== Proteins in a high-molecular-weight size-exclusion fraction (fraction 5) of Saccharomyces cerevisiae native cell extract (1 to 204 of 613) ==

Baker's yeast cells from early exponential growth were lysed by bead beating. The lysate was cleared by ultracentrifugation and separated by size-exclusion chromatography, and fraction 5, which holds assemblies of roughly 10 MDa, was analysed. This fraction carries the L-A helper virus, an endogenous double-stranded RNA totivirus that persists in many yeast strains, along with ribosomes and other large complexes. Gag is the viral capsid protein.

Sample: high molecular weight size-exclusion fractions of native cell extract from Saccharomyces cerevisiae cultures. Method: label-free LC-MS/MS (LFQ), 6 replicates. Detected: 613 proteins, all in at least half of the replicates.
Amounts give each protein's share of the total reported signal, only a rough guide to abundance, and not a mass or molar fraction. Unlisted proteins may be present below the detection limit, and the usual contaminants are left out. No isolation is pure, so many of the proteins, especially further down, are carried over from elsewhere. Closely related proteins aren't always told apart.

1. SSB1 [26000 ppm, annotated in: cytoplasm]
2. RPL4A [21000 ppm, annotated in: cytoplasm and nucleus]
3. RPS0B [20000 ppm, annotated in: cytoplasm]
4. ASC1 [20000 ppm, annotated in: cytoplasm]
5. gag [19000 ppm, annotated in: virion]
6. RPS19A/RPS19B [18000 ppm, annotated in: cytoplasm]
7. RPP0 [16000 ppm, annotated in: cytoplasm]
8. RPS3 [16000 ppm, annotated in: cytoplasm]
9. RPS18B/RPS18A [16000 ppm, annotated in: cytoplasm]
10. RPL8B [16000 ppm, annotated in: cytoplasm]
11. RPL23B/RPL23A [15000 ppm, annotated in: cytoplasm]
12. RPS6B/RPS6A [14000 ppm, annotated in: cytoplasm and nucleus]
13. RPL20B/RPL20A [13000 ppm, annotated in: cytoplasm]
14. TEF1 [13000 ppm, annotated in: cytoplasm and cytoskeleton]
15. RPL25 [13000 ppm, annotated in: cytoplasm]
16. RPS17B/RPS17A [13000 ppm, annotated in: cytoplasm]
17. RPS5 [12000 ppm, annotated in: cytoplasm]
18. RPL17A [12000 ppm, annotated in: cytoplasm]
19. RPL13B [12000 ppm, annotated in: cytoplasm]
20. RPL5 [12000 ppm, annotated in: cytoplasm and nucleus]
21. RPS4B/RPS4A [11000 ppm, annotated in: cytoplasm]
22. RPS1B [11000 ppm, annotated in: cytoplasm]
23. RPS13 [11000 ppm, annotated in: cytoplasm]
24. IMD3 [11000 ppm, annotated in: cytoplasm]
25. RPL2B/RPL2A [9900 ppm, annotated in: cytoplasm]
26. RPS12 [9800 ppm, annotated in: cytoplasm]
27. RPL7A/RPL7B [9800 ppm, annotated in: cytoplasm]
28. RPL14A [9700 ppm, annotated in: cytoplasm]
29. RPS7A [9500 ppm, annotated in: cytoplasm and nucleus]
30. YEF3 [9500 ppm, annotated in: cytoplasm and cytosol]
31. RPS8B/RPS8A [9300 ppm, annotated in: cytoplasm]
32. RPL10 [9200 ppm, annotated in: cytoplasm]
33. RPS20 [8800 ppm, annotated in: cytoplasm]
34. RPL27A/RPL27B [8700 ppm, annotated in: cytoplasm]
35. RPS16B/RPS16A [8600 ppm, annotated in: cytoplasm]
36. RPL11B/RPL11A [8500 ppm, annotated in: cytoplasm and nucleus]
37. RPL12B/RPL12A [8500 ppm, annotated in: cytoplasm]
38. RPL18B/RPL18A [8200 ppm, annotated in: cytoplasm]
39. RPS11B/RPS11A [8200 ppm, annotated in: cytoplasm]
40. RPS7B [8100 ppm, annotated in: cytoplasm and nucleus]
41. RPS9B/RPS9A [7900 ppm, annotated in: cytoplasm and nucleus]
42. RPS2 [7600 ppm, annotated in: cytoplasm and nucleus]
43. ADE4 [7400 ppm]
44. RPL9A [7400 ppm, annotated in: cytoplasm]
45. RPS23B/RPS23A [7100 ppm, annotated in: cytoplasm]
46. RPS21B [6900 ppm, annotated in: cytoplasm]
47. PFK1 [6800 ppm, annotated in: cytoplasm and mitochondrion]
48. RPL15A [6700 ppm, annotated in: cytoplasm]
49. RPL35B/RPL35A [6700 ppm, annotated in: cytoplasm]
50. RPL6B [6600 ppm, annotated in: cytoplasm]
51. RPL16B [6600 ppm, annotated in: cytoplasm]
52. RPL19B/RPL19A [6600 ppm, annotated in: cytoplasm]
53. RPL31A [6500 ppm, annotated in: cytoplasm]
54. RPL3 [6400 ppm, annotated in: cytoplasm]
55. RPS26A/RPS26B [6400 ppm, annotated in: cytoplasm]
56. RPS27B/RPS27A [6300 ppm, annotated in: cytoplasm]
57. RPS15 [6300 ppm, annotated in: cytoplasm]
58. RPL28 [6300 ppm, annotated in: cytoplasm]
59. RPL36B [6300 ppm, annotated in: cytoplasm]
60. PAB1 [6300 ppm, annotated in: cytoplasm and nucleus]
61. RPS14A/RPS14B [6100 ppm, annotated in: cytoplasm and nucleus]
62. RPL26B/RPL26A [5900 ppm, annotated in: cytoplasm]
63. RPS22B/RPS22A [5700 ppm, annotated in: cytoplasm]
64. RPL33A [5600 ppm, annotated in: cytoplasm]
65. SSZ1 [5600 ppm, annotated in: cytoplasm]
66. RPL38 [5600 ppm, annotated in: cytoplasm]
67. RPP2A [5500 ppm, annotated in: cytoplasm]
68. HTB2/HTB1 [5400 ppm, annotated in: nucleus and chromosome]
69. RPS24B/RPS24A [5200 ppm, annotated in: cytoplasm]
70. RPL16A [5000 ppm, annotated in: cytoplasm]
71. GVP36 [4900 ppm, annotated in: Golgi]
72. RPP1A [4800 ppm, annotated in: cytoplasm]
73. RPL30 [4700 ppm, annotated in: cytoplasm]
74. SCP160 [4700 ppm, annotated in: endoplasmic reticulum and nucleus]
75. STM1 [4500 ppm, annotated in: cytoplasm and nucleus]
76. RPL1B/RPL1A [4500 ppm, annotated in: cytoplasm]
77. RPL32 [4400 ppm, annotated in: cytoplasm]
78. PFK2 [4300 ppm, annotated in: cytoplasm and mitochondrion]
79. SSA1 [4300 ppm, annotated in: cytoplasm and secreted]
80. CHC1 [4300 ppm, annotated in: cytoplasmic vesicle membrane and membrane]
81. PMA1/PMA2 [4100 ppm, annotated in: cell membrane]
82. gag-pol [4100 ppm]
83. FAS2 [4000 ppm]
84. RPL21A [4000 ppm, annotated in: cytoplasm]
85. RPL24A [3800 ppm, annotated in: cytoplasm]
86. RPS28A [3800 ppm, annotated in: cytoplasm]
87. BFR1 [3700 ppm]
88. NOP56 [3600 ppm, annotated in: nucleus and nucleolus]
89. FAS1 [3500 ppm]
90. EGD2 [3500 ppm, annotated in: cytoplasm and nucleus]
91. NOP2 [3200 ppm, annotated in: nucleus and nucleolus]
92. EFT1 [3200 ppm, annotated in: cytoplasm]
93. EFB1 [3200 ppm]
94. RPS1A [3200 ppm, annotated in: cytoplasm]
95. ACC1 [3100 ppm, annotated in: cytoplasm and endoplasmic reticulum]
96. ZUO1 [3100 ppm, annotated in: cytoplasm]
97. RPL34A/RPL34B [3000 ppm, annotated in: cytoplasm]
98. ADE3 [3000 ppm, annotated in: cytoplasm and nucleus]
99. SHM1 [3000 ppm, annotated in: mitochondrion]
100. HTA2/HTA1 [2600 ppm, annotated in: nucleus and chromosome]
101. RRP5 [2600 ppm, annotated in: nucleus and nucleolus]
102. RPL22A [2600 ppm, annotated in: cytoplasm]
103. IMD4 [2500 ppm, annotated in: cytoplasm]
104. RLI1 [2500 ppm, annotated in: cytoplasm and nucleus]
105. NOP58 [2500 ppm, annotated in: nucleus and nucleolus]
106. NOP1 [2400 ppm, annotated in: nucleus and nucleolus]
107. PRT1 [2300 ppm, annotated in: cytoplasm]
108. URA2 [2100 ppm, annotated in: cytoplasm]
109. RPP1B [2100 ppm, seen in 3 of 6, annotated in: cytoplasm]
110. SRO9 [2000 ppm, annotated in: cytoplasm]
111. RPS31 [1900 ppm, annotated in: cytoplasm and nucleus]
112. CLU1 [1900 ppm, annotated in: cytoplasm]
113. TIF1 [1900 ppm, annotated in: cytoplasm]
114. RPA190 [1800 ppm, annotated in: nucleus and nucleolus]
115. KGD1 [1800 ppm, annotated in: mitochondrion]
116. TDH3 [1700 ppm, annotated in: cytoplasm and mitochondrion]
117. RPL6A [1700 ppm, annotated in: cytoplasm]
118. NPL3 [1700 ppm, annotated in: cytoplasm and nucleus]
119. RPS29B [1600 ppm, annotated in: cytoplasm]
120. HHF1 [1600 ppm, annotated in: nucleus and chromosome]
121. NUG1 [1600 ppm, annotated in: nucleus]
122. RPL43B/RPL43A [1600 ppm, annotated in: cytoplasm]
123. CBF5 [1500 ppm, annotated in: nucleus and nucleolus]
124. SSB2 [1500 ppm, annotated in: cytoplasm]
125. RPS10A [1400 ppm, annotated in: cytoplasm]
126. NOG1 [1400 ppm, annotated in: nucleus and nucleolus]
127. KGD2 [1400 ppm, annotated in: mitochondrion]
128. ERB1 [1400 ppm, annotated in: nucleus and nucleolus]
129. TY1B-ER1/TY1B-PR1/TY1B-PL [1400 ppm, annotated in: cytoplasm and nucleus]
130. RPL42B/RPL42A [1300 ppm, annotated in: cytoplasm]
131. HAS1 [1300 ppm, annotated in: nucleus and nucleolus]
132. MRT4 [1300 ppm, annotated in: nucleus and nucleolus]
133. HSC82/HSP82 [1300 ppm, annotated in: cytoplasm and mitochondrion]
134. GAR1 [1300 ppm, annotated in: nucleus and nucleolus]
135. MNP1 [1300 ppm, annotated in: mitochondrion]
136. MBF1 [1200 ppm, annotated in: cytoplasm and nucleus]
137. MLP1 [1200 ppm, annotated in: nucleus and nuclear pore complex]
138. SNU13 [1200 ppm, annotated in: nucleus and nucleolus]
139. GCD11 [1200 ppm, annotated in: cytoplasm and cytosol]
140. RPS29A [1100 ppm, annotated in: cytoplasm]
141. TUB2 [1100 ppm, annotated in: cytoplasm and cytoskeleton]
142. YGR054W [1100 ppm]
143. ENO2 [1100 ppm, annotated in: cytoplasm]
144. YRA1 [1000 ppm, annotated in: nucleus]
145. PDB1 [1000 ppm, annotated in: mitochondrion]
146. RPC40 [1000 ppm, annotated in: nucleus and nucleolus]
147. RPS25A/RPS25B [1000 ppm, annotated in: cytoplasm]
148. DED1 [1000 ppm, annotated in: cytoplasm]
149. EGD1 [970 ppm, annotated in: cytoplasm and nucleus]
150. TIF6 [950 ppm, annotated in: cytoplasm and nucleus]
151. GCS1 [950 ppm, annotated in: cytoplasm and mitochondrion]
152. RPL8A [940 ppm, annotated in: cytoplasm]
153. RPS21A [930 ppm, annotated in: cytoplasm]
154. RPA135 [930 ppm, annotated in: nucleus and nucleolus]
155. NOP4 [920 ppm, annotated in: nucleus and nucleolus]
156. RPG1 [920 ppm, annotated in: cytoplasm]
157. IMG2 [920 ppm, seen in 3 of 6, annotated in: mitochondrion]
158. MIS1 [910 ppm, annotated in: mitochondrion]
159. CIC1 [910 ppm, annotated in: nucleus and nucleolus]
160. ERG6 [890 ppm, annotated in: microsome and mitochondrion]
161. THS1 [880 ppm, annotated in: cytoplasm]
162. FUN12 [870 ppm, annotated in: cytoplasm]
163. SUI3 [860 ppm, annotated in: cytoplasm and cytosol]
164. PIL1 [860 ppm, annotated in: lipid droplet]
165. RLP7 [850 ppm, annotated in: nucleus and nucleolus]
166. PDA1 [840 ppm, annotated in: mitochondrion]
167. RRS1 [830 ppm, annotated in: nucleus]
168. ATP1 [830 ppm, annotated in: mitochondrion]
169. CAM1 [830 ppm, annotated in: cytoplasm and nucleus]
170. TIF4631 [820 ppm, annotated in: cytoplasm and p-body]
171. NOP12 [810 ppm, annotated in: nucleus and nucleolus]
172. URB1 [800 ppm, seen in 5 of 6, annotated in: nucleus and nucleolus]
173. ARO1 [800 ppm, annotated in: cytoplasm]
174. FAA4 [790 ppm, annotated in: lipid droplet]
175. HHT1 [780 ppm, annotated in: nucleus and chromosome]
176. NIP7 [780 ppm, annotated in: cytoplasm and nucleus]
177. TIF34 [770 ppm, annotated in: cytoplasm]
178. RPL37A/RPL37B [770 ppm, annotated in: cytoplasm]
179. RTN1 [760 ppm, annotated in: endoplasmic reticulum]
180. SGT2 [760 ppm, annotated in: cytoplasm]
181. YTM1 [740 ppm, annotated in: nucleus and nucleolus]
182. PDC1 [740 ppm, annotated in: cytoplasm and nucleus]
183. ADE57 [730 ppm, annotated in: cytoplasm]
184. RVB1 [730 ppm, annotated in: nucleus]
185. CDC19 [710 ppm]
186. IDP1 [710 ppm, annotated in: mitochondrion]
187. CDC48 [700 ppm, annotated in: microsome and endoplasmic reticulum]
188. TIM44 [690 ppm, annotated in: mitochondrion]
189. NIP1 [680 ppm, annotated in: cytoplasm]
190. CCT7 [680 ppm, annotated in: cytoplasm]
191. CCT8 [670 ppm, annotated in: cytoplasm]
192. CLC1 [670 ppm, annotated in: cytoplasmic vesicle membrane and membrane]
193. TIF35 [670 ppm, annotated in: cytoplasm]
194. RVB2 [660 ppm, annotated in: nucleus and nucleoplasm]
195. RNQ1 [650 ppm, annotated in: cytoplasm and nucleus]
196. ATP2 [630 ppm, annotated in: mitochondrion]
197. SUP45 [620 ppm, annotated in: cytoplasm]
198. FPR4 [610 ppm, annotated in: nucleus]
199. ARB1 [610 ppm, annotated in: cytoplasm and nucleus]
200. MAK16 [600 ppm, annotated in: nucleus]
201. GCN1 [590 ppm, annotated in: cytoplasm]
202. SSE1 [580 ppm, annotated in: cytoplasm]
203. ACT1 [570 ppm, annotated in: cytoplasm and cytoskeleton]
204. CDC33 [560 ppm, annotated in: cytoplasm and nucleus]

The list is a size-selected fraction and not a whole-cell proteome, so it is dominated by large assemblies: proteins of both ribosomal subunits make up most of the top, with the ribosome-associated chaperone SSB1 and the translation elongation factors EF-1 alpha (TEF1) and EF-3 (YEF3). The L-A virus capsid protein Gag ranks among the most abundant entries. Metabolic enzymes known to form large oligomers or filaments, such as IMP dehydrogenase (IMD3), amidophosphoribosyltransferase (ADE4) and phosphofructokinase (PFK1), also co-elute.